# Translocator protein (Tspo) in Rattus norvegicus [P16257]

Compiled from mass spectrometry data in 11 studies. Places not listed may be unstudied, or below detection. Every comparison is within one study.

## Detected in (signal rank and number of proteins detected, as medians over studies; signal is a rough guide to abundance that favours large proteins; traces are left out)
bone marrow mesenchymal stromal cells — no. 1300 of 7300 (1 study)
NR8383 cells — no. 1500 of 6000 (1 study)
kidney tubules — no. 1600 of 5900 (1 study)
glomerulus — no. 2100 of 6200 (1 study)
RCS cells — no. 1600 of 3400 (1 study)
ovary — no. 1300 of 2300 (1 study)
cochlea — no. 1300 of 2000 (1 study)
heart left ventricle — no. 2500 of 3900 (1 study)
heart — no. 3100 of 5700 (2 studies, 2100 to 4200)
submandibular gland — no. 3000 of 4700 (1 study)

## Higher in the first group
angiotumoroid (tumor cells plus microvascular fragments) vs tumor cell spheroid [angiotumoroids of primary rat breast tumor cells co-cultured with adipose-derived microvascular fragments in low-attachment culture vs spheroids of primary rat breast tumor cells grown in low-attachment culture]: 2.1× (n=4)